gsto2, Glutathione S-transferase omega in Danio rerio

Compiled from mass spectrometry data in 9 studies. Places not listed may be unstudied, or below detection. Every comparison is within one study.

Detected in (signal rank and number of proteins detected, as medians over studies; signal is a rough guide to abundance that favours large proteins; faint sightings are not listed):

* sperm; rank 1000 of 4700 (1 study)
* ventricle; rank 1100 of 5000 (1 study)
* embryo; rank 600 of 1500 (1 study)
* eye; rank 820 of 2700 (1 study)
* atrium; rank 1200 of 5300 (1 study)
* larva; rank 1400 of 6000 (1 study)
* liver; rank 1500 of 5200 (1 study)
* endothelial cells; rank 960 of 2000 (1 study)
* larval trunk; rank 1800 of 5700 (1 study)
* PAC2 cells; rank 2300 of 6400 (1 study)

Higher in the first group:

* day 28 (late stationary phase) vs day 4 (early exponential phase) [zebrafish PAC2 embryonic cell line cultured cells]: 3.1-fold (n=3)
* day 18 (early stationary phase) vs day 7 (mid-exponential phase) [zebrafish PAC2 embryonic cell line cultured cells]: 1.7-fold (n=3)